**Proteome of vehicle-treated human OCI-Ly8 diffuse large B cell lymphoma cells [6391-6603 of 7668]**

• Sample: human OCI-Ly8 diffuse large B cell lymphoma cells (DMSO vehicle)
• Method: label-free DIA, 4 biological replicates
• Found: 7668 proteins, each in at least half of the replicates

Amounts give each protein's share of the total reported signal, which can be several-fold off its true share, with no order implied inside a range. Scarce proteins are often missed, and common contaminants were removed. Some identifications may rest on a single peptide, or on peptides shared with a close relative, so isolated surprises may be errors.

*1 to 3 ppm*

| gene | protein |
| --- | --- |
| ABL2 | Tyrosine-protein kinase ABL2 |
| ACP5 | Tartrate-resistant acid phosphatase type 5 |
| ACVR1B | Activin receptor type-1B |
| ADAM22 | Disintegrin and metalloproteinase domain-containing protein 22 |
| ADCY3 | Adenylate cyclase type 3 |
| AGPAT1 | 1-acyl-sn-glycerol-3-phosphate acyltransferase alpha |
| AHDC1 | Transcription factor Gibbin |
| ALKBH3 | Alpha-ketoglutarate-dependent dioxygenase alkB homolog 3 |
| ANKRD39 | Ankyrin repeat domain-containing protein 39 |
| ANO10 | Anoctamin-10 |
| ARHGAP26 | Rho GTPase-activating protein 26 |
| ARL13B | ADP-ribosylation factor-like protein 13B |
| ARL15 | ADP-ribosylation factor-like protein 15 |
| ASB3 | Ankyrin repeat and SOCS box protein 3 |
| ASRGL1 | Isoaspartyl peptidase/L-asparaginase |
| ATF6B | Cyclic AMP-dependent transcription factor ATF-6 beta |
| B3GNT7 | UDP-GlcNAc:betaGal beta-1,3-N-acetylglucosaminyltransferase 7 |
| B4GALT4 | Beta-1,4-galactosyltransferase 4 |
| BAP1 | Ubiquitin carboxyl-terminal hydrolase BAP1 |
| BLOC1S1 | Biogenesis of lysosome-related organelles complex 1 subunit 1 |
| BLVRA | Biliverdin reductase A |
| BTG2 | Protein BTG2 |
| CHCHD4 | Mitochondrial intermembrane space import and assembly protein 40 |
| CHD9 | Chromodomain-helicase-DNA-binding protein 9 |
| CHML | Rab proteins geranylgeranyltransferase component A 2 |
| CIC | Protein capicua homolog |
| CMTM3 | CKLF-like MARVEL transmembrane domain-containing protein 3 |
| CNTROB | Centrobin |
| COQ2 | 4-hydroxybenzoate polyprenyltransferase, mitochondrial |
| CORO2A | Coronin-2A |
| COX19 | Cytochrome c oxidase assembly protein COX19 |
| CPEB4/CPEB3/CPEB2 | Cytoplasmic polyadenylation element-binding protein 4 |
| CREBBP | CREB-binding protein |
| CSNK1G2/CSNK1G3 | Casein kinase I isoform gamma-2 |
| CSRP2 | Cysteine and glycine-rich protein 2 |
| DBF4 | Protein DBF4 homolog A |
| DCAF15 | DDB1- and CUL4-associated factor 15 |
| DDX59 | Probable ATP-dependent RNA helicase DDX59 |
| DENND1C | DENN domain-containing protein 1C |
| DENND5B | DENN domain-containing protein 5B |
| DHRS13 | Dehydrogenase/reductase SDR family member 13 |
| DIAPH3 | Protein diaphanous homolog 3 |
| DMD | Dystrophin |
| DOLPP1 | Dolichyldiphosphatase 1 |
| DPP8 | Dipeptidyl peptidase 8 |
| DTD2 | D-aminoacyl-tRNA deacylase 2 |
| EDEM1 | ER degradation-enhancing alpha-mannosidase-like protein 1 |
| EPB41L5 | Band 4.1-like protein 5 |
| EPC1 | Enhancer of polycomb homolog 1 |
| FAM193B | Protein FAM193B |
| FCHSD1 | F-BAR and double SH3 domains protein 1 |
| FERRY3 | Ferry endosomal RAB5 effector complex subunit 3 |
| FITM2 | Acyl-coenzyme A diphosphatase FITM2 |
| FYCO1 | FYVE and coiled-coil domain-containing protein 1 |
| GALNS | N-acetylgalactosamine-6-sulfatase |
| GANC | Neutral alpha-glucosidase C |
| GID4 | Glucose-induced degradation protein 4 homolog |
| GIMAP6 | GTPase IMAP family member 6 |
| GPAM | Glycerol-3-phosphate acyltransferase 1, mitochondrial |
| GPAT4 | Glycerol-3-phosphate acyltransferase 4 |
| GSKIP | GSK3B-interacting protein |
| GTF2A1 | Transcription initiation factor IIA subunit 1 |
| HDAC5 | Histone deacetylase 5 |
| HEMK2 | Methyltransferase HEMK2 |
| HOOK2 | Protein Hook homolog 2 |
| HSD17B8 | (3R)-3-hydroxyacyl-CoA dehydrogenase |
| IQGAP3 | Ras GTPase-activating-like protein IQGAP3 |
| IRF5 | Interferon regulatory factor 5 |
| IRF9 | Interferon regulatory factor 9 |
| ITFG1 | T-cell immunomodulatory protein |
| ITSN1 | Intersectin-1 |
| JAK2 | Tyrosine-protein kinase JAK2 |
| JAML | Junctional adhesion molecule-like |
| JUP | Junction plakoglobin |
| KCTD20 | BTB/POZ domain-containing protein KCTD20 |
| KCTD9 | BTB/POZ domain-containing protein KCTD9 |
| KDM8 | Bifunctional peptidase and arginyl-hydroxylase JMJD5 |
| KIF13B | Kinesin-like protein KIF13B |
| KLHL9/KLHL13 | Kelch-like protein 9 |
| LACTB | Serine beta-lactamase-like protein LACTB, mitochondrial |
| LAT2 | Linker for activation of T-cells family member 2 |
| LGALS8 | Galectin-8 |
| LILRB2 | Leukocyte immunoglobulin-like receptor subfamily B member 2 |
| LIX1L | LIX1-like protein |
| LPP | Lipoma-preferred partner |
| LRP8 | Low-density lipoprotein receptor-related protein 8 |
| LRRC32 | Transforming growth factor beta activator LRRC32 |
| LSM10 | U7 snRNA-associated Sm-like protein LSm10 |
| LSR | Lipolysis-stimulated lipoprotein receptor |
| LYRM1 | LYR motif-containing protein 1 |
| MAPK7 | Mitogen-activated protein kinase 7 |
| MAPKAPK5 | MAP kinase-activated protein kinase 5 |
| MBTD1 | MBT domain-containing protein 1 |
| MFNG | Beta-1,3-N-acetylglucosaminyltransferase manic fringe |
| MGRN1 | E3 ubiquitin-protein ligase MGRN1 |
| MIIP | Migration and invasion-inhibitory protein |
| MLLT10 | Protein AF-10 |
| MR1 | Major histocompatibility complex class I-related protein 1 |
| MREG | Melanoregulin |
| MROH1 | Maestro heat-like repeat-containing protein family member 1 |
| MSL3 | MSL complex subunit 3 |
| MSRB2 | Methionine-R-sulfoxide reductase B2, mitochondrial |
| MTMR9 | Myotubularin-related protein 9 |
| MUTYH | Adenine DNA glycosylase |
| NABP1 | SOSS complex subunit B2 |
| NAPRT | Nicotinate phosphoribosyltransferase |
| NCOA2 | Nuclear receptor coactivator 2 |
| NDUFAF6 | NADH dehydrogenase (ubiquinone) complex I, assembly factor 6 |
| NEO1 | Neogenin |
| NIBAN1 | Protein Niban 1 |
| NPEPL1 | Probable aminopeptidase NPEPL1 |
| NR2C2 | Nuclear receptor subfamily 2 group C member 2 |
| NRDE2 | Nuclear exosome regulator NRDE2 |
| NSD3 | Histone-lysine N-methyltransferase NSD3 |
| OFD1 | Centriole and centriolar satellite protein OFD1 |
| OSTM1 | Osteopetrosis-associated transmembrane protein 1 |
| PABIR1 | PPP2R1A-PPP2R2A-interacting phosphatase regulator 1 |
| PAQR4 | Progestin and adipoQ receptor family member 4 |
| PDCD7 | Programmed cell death protein 7 |
| PFN2 | Profilin-2 |
| PHF20 | PHD finger protein 20 |
| PHF21A | PHD finger protein 21A |
| PIAS1 | E3 SUMO-protein ligase PIAS1 |
| PKLR | Pyruvate kinase PKLR |
| PLD2 | Phospholipase D2 |
| PLD6 | Mitochondrial cardiolipin hydrolase |
| POFUT2 | GDP-fucose protein O-fucosyltransferase 2 |
| PPCDC | Phosphopantothenoylcysteine decarboxylase |
| PPOX | Protoporphyrinogen oxidase |
| PRR14L | Protein PRR14L |
| PRXL2B | Prostamide/prostaglandin F synthase |
| PTS | 6-pyruvoyl tetrahydrobiopterin synthase |
| RAB3IP | Rab-3A-interacting protein |
| RAD51B | DNA repair protein RAD51 homolog 2 |
| RAP2C | Ras-related protein Rap-2c |
| RASSF1 | Ras association domain-containing protein 1 |
| RASSF3 | Ras association domain-containing protein 3 |
| RBL1 | Retinoblastoma-like protein 1 |
| RESF1 | Retroelement silencing factor 1 |
| RNF146 | E3 ubiquitin-protein ligase RNF146 |
| RPGR | X-linked retinitis pigmentosa GTPase regulator |
| RUBCN | Run domain Beclin-1-interacting and cysteine-rich domain-containing protein |
| SAMD4B | Protein Smaug homolog 2 |
| SAYSD1 | SAYSvFN domain-containing protein 1 |
| SELPLG | P-selectin glycoprotein ligand 1 |
| SIVA1 | Apoptosis regulatory protein Siva |
| SLC25A16 | Solute carrier family 25 member 16 |
| SLC25A28 | Mitoferrin-2 |
| SLC25A30 | Kidney mitochondrial carrier protein 1 |
| SLC25A44 | Solute carrier family 25 member 44 |
| SLC25A52/SLC25A51 | Mitochondrial nicotinamide adenine dinucleotide transporter SLC25A52 |
| SLC26A2 | Sulfate transporter |
| SLC2A6 | Solute carrier family 2, facilitated glucose transporter member 6 |
| SLC35A2 | UDP-galactose translocator |
| SLC35B1 | Solute carrier family 35 member B1 |
| SLC9A1 | Sodium/hydrogen exchanger 1 |
| SMDT1 | Essential MCU regulator, mitochondrial |
| SMPD2 | Sphingomyelin phosphodiesterase 2 |
| SMYD4 | Protein-lysine N-methyltransferase SMYD4 |
| SNAPC1 | snRNA-activating protein complex subunit 1 |
| SNAPC4 | snRNA-activating protein complex subunit 4 |
| SNRNP48 | U11/U12 small nuclear ribonucleoprotein 48 kDa protein |
| SSH2 | Protein phosphatase Slingshot homolog 2 |
| STK11 | Serine/threonine-protein kinase STK11 |
| SYNE1 | Nesprin-1 |
| SYTL1 | Synaptotagmin-like protein 1 |
| TADA2B | Transcriptional adapter 2-beta |
| TAF5L | TAF5-like RNA polymerase II p300/CBP-associated factor-associated factor 65 kDa subunit 5L |
| TATDN2 | 3'-5' RNA nuclease TATDN2 |
| TBC1D20 | TBC1 domain family member 20 |
| TBC1D25 | TBC1 domain family member 25 |
| TDG | G/T mismatch-specific thymine DNA glycosylase |
| TEDC1 | Tubulin epsilon and delta complex protein 1 |
| TEX2 | Testis-expressed protein 2 |
| TICAM1 | TIR domain-containing adapter molecule 1 |
| TMEM161B | Transmembrane protein 161B |
| TMEM181 | Transmembrane protein 181 |
| TMEM39B | Transmembrane protein 39B |
| TMEM65 | Transmembrane protein 65 |
| TNK2 | Activated CDC42 kinase 1 |
| TOM1L2 | TOM1-like protein 2 |
| TRAPPC2/TRAPPC2B | Trafficking protein particle complex subunit 2 |
| TRAPPC6A | Trafficking protein particle complex subunit 6A |
| TRMT2B | tRNA (uracil-5-)-methyltransferase homolog B |
| TTF1 | Transcription termination factor 1 |
| TTL | Tubulin--tyrosine ligase |
| TTYH2 | Protein tweety homolog 2 |
| UBE2J2 | Ubiquitin-conjugating enzyme E2 J2 |
| UBXN2B | UBX domain-containing protein 2B |
| USP30 | Ubiquitin carboxyl-terminal hydrolase 30 |
| UXT | Protein UXT |
| VAMP4 | Vesicle-associated membrane protein 4 |
| VCPKMT | Protein N-lysine methyltransferase METTL21D |
| VPS26C | Vacuolar protein sorting-associated protein 26C |
| VPS35L | VPS35 endosomal protein-sorting factor-like |
| WASL | Actin nucleation-promoting factor WASL |
| WIPI1 | WD repeat domain phosphoinositide-interacting protein 1 |
| ZBTB44 | Zinc finger and BTB domain-containing protein 44 |
| ZCCHC4 | rRNA N(6)-adenosine-methyltransferase ZCCHC4 |
| ZEB1 | Zinc finger E-box-binding homeobox 1 |
| ZFTRAF1 | Zinc finger TRAF-type-containing protein 1 |
| ZFYVE1 | Zinc finger FYVE domain-containing protein 1 |
| ZFYVE27 | Protrudin |
| ZHX1 | Zinc fingers and homeoboxes protein 1 |
| ZMIZ1 | Zinc finger MIZ domain-containing protein 1 |
| ZMYM1 | Zinc finger MYM-type protein 1 |
| ZNF225/ZNF485 | Zinc finger protein 225 |
| ZNF414 | Zinc finger protein 414 |
| ZNF511 | Zinc finger protein 511 |
| ZNF512B | Zinc finger protein 512B |
| ZNF672 | Zinc finger protein 672 |
| ZSWIM8 | Zinc finger SWIM domain-containing protein 8 |
| ZZZ3 | ZZ-type zinc finger-containing protein 3 |